rsbW Serine-protein kinase RsbW in Clostridioides difficile

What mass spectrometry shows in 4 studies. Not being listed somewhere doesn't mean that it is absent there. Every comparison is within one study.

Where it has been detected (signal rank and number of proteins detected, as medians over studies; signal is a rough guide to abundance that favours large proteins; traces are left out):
* cultured cells (Clostridioides difficile with Agathobacter rectalis) [#570 of 1700 (1 study)]
* cultured cells [#540 of 1600 (3 studies, 530 to 880)]

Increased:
* co-culture with Agathobacter rectalis vs mono-culture, in Clostridioides difficile 630 grown anaerobically in mGAM medium: 1.8-fold (n=4)
* spores vs vegetative cells, in spores of Clostridioides difficile 630 vs vegetative cells of Clostridioides difficile 630 grown in culture: 3.7-fold (n=3)